# EZH1 immunoprecipitation interactome in cycling human fibroblasts

EZH1 is one of two alternative catalytic subunits of Polycomb repressive complex 2, which methylates histone H3 lysine 27. It is thought to be the form that predominates in non-dividing cells, whereas its paralogue EZH2 dominates in proliferating cells. Endogenous EZH1 was immunoprecipitated from nuclease-treated lysates of proliferating human fibroblasts and compared with a non-specific IgG pull-down.

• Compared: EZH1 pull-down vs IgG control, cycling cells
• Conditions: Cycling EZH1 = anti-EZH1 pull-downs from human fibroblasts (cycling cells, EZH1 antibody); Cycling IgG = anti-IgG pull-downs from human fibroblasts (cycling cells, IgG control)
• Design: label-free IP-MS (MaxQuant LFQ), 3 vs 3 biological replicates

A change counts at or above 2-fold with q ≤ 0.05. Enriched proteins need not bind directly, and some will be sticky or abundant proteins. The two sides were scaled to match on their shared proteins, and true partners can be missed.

Of 1076 proteins compared, 46 were enriched.

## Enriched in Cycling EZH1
gene	accession	protein name	factor
SUZ12	Q15022	Polycomb protein SUZ12	1500×
EED	O75530	Polycomb protein EED	830×
EZH1	Q92800	Histone-lysine N-methyltransferase EZH1	64×
RBBP7	Q16576	Histone-binding protein RBBP7	46×
EIF4G3	O43432	Eukaryotic translation initiation factor 4 gamma 3	39×
RBBP4	Q09028	Histone-binding protein RBBP4	38×
CRIM1	Q9NZV1	Cysteine-rich motor neuron 1 protein	15×
PHF1	O43189	PHD finger protein 1	14×
CTBP1	Q13363	C-terminal-binding protein 1	12×
CTBP2	P56545	C-terminal-binding protein 2	5×
CDK5RAP3	Q96JB5	CDK5 regulatory subunit-associated protein 3	4.1×
GOLIM4	O00461	Golgi integral membrane protein 4	3.9×
COL6A2	P12110	Collagen alpha-2(VI) chain	3.3×
COL6A1	P12109	Collagen alpha-1(VI) chain	3×
ATP2B4	P23634	Plasma membrane calcium-transporting ATPase 4	2.8×
HSP90B1	P14625	Endoplasmin	2.5×
HDAC2	Q92769	Histone deacetylase 2	2.5×
PTPRF	P10586	Receptor-type tyrosine-protein phosphatase F	2.5×
COL6A3	P12111	Collagen alpha-3(VI) chain	2.1×
MTA2	O94776	Metastasis-associated protein MTA2	2.1×
KPNA3	O00505	Importin subunit alpha-4	2.1×
DDR2	Q16832	Discoidin domain-containing receptor 2	2.1×
LRP10	Q7Z4F1	Low-density lipoprotein receptor-related protein 10	2×
TMED7	Q9Y3B3	Transmembrane emp24 domain-containing protein 7	2×

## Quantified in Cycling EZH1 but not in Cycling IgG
gene	accession	protein name	replicates detected
GOLM2	Q6P4E1	Protein GOLM2	3/3
AEBP2	Q6ZN18	Zinc finger protein AEBP2	3/3
C10orf12	A0PJI9	C10orf12 protein	3/3
PHF19	Q5T6S3	PHD finger protein 19	3/3
TFEB	P19484	Transcription factor EB	3/3
TBK1	Q9UHD2	Serine/threonine-protein kinase TBK1	3/3
ZEB1	P37275	Zinc finger E-box-binding homeobox 1	3/3
TFE3	P19532	Transcription factor E3	3/3
MTF2	Q9Y483	Metal-response element-binding transcription factor 2	3/3
EZH2	Q15910	Histone-lysine N-methyltransferase EZH2	3/3
DMXL2	Q8TDJ6	DmX-like protein 2	3/3
ZNF516	Q92618	Zinc finger protein 516	3/3
JARID2	Q92833	Protein Jumonji	3/3
OPTN	Q96CV9	Optineurin	3/3
ITGA5	P08648	Integrin alpha-5	3/3
MRPS17	Q9Y2R5	Small ribosomal subunit protein uS17m	3/3
YWHAG	P61981	14-3-3 protein gamma	3/3
H1-3	P16402	Histone H1.3	3/3
TUBA1C	Q9BQE3	Tubulin alpha-1C chain	3/3
PDIA4	P13667	Protein disulfide-isomerase A4	3/3
TMEM165	Q9HC07	Putative divalent cation/proton antiporter TMEM165	3/3
ZEB2	O60315	Zinc finger E-box-binding homeobox 2	3/3

SUZ12, EED, RBBP4 and RBBP7 co-purify with EZH1, together with PRC2 accessory subunits such as PHF1, PHF19, MTF2, AEBP2 and C10orf12. The corepressors CTBP1 and CTBP2 with ZEB1, and the transcription factors TFEB and TFE3, are also enriched. Collagen VI chains and secretory-pathway proteins such as HSP90B1 are abundant in fibroblasts and are likely non-specific binders.